**Salmo salar Enhancer of rudimentary homolog (ERH)**

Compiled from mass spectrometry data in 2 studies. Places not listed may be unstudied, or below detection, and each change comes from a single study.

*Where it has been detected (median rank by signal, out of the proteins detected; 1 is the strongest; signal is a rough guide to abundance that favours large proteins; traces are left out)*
• skin mucus; rank 590 of 860 (1 study)
• cerebellum; rank 2500 of 9300 (1 study)
• pituitary gland; rank 2900 of 9400 (1 study)
• telencephalon; rank 4200 of 9700 (1 study)
• optic tectum; rank 5300 of 9400 (1 study)
• medulla oblongata; rank 6100 of 9100 (1 study)